## SCO2105 (Transcriptional regulatory protein) in Streptomyces coelicolor

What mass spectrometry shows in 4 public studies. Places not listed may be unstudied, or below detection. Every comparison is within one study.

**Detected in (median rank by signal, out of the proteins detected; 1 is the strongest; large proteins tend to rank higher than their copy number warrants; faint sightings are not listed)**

• cultured cells	rank 600 of 1800 (3 studies, 390 to 1400)

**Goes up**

• Streptomyces coelicolor colonies grown on SFM agar; strain 2H1I vs wild type: 1.8-fold (n=3)
• Streptomyces coelicolor colonies grown on SFM agar; strain 8H1B vs wild type: 1.9-fold (n=3)
• Streptomyces coelicolor colonies grown on SFM agar; strain 9H1A vs wild type: 1.7-fold (n=3)
• Streptomyces coelicolor colonies grown on SFM agar; strain 9H1B vs wild type: 2.1-fold (n=3)
• 70S ribosome fractions from Streptomyces coelicolor A3(2) wblC deletion mutant cells vs 70S ribosome fractions from wild-type Streptomyces coelicolor A3(2) cells; wblC deletion vs wild type, both treated with tetracycline: 1.5-fold (n=4)

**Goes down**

• mycelium of Streptomyces coelicolor M1152 from batch fermentations; 65 h vs 33 h after inoculation (after vs before phosphate depletion): 1.6-fold (n=3)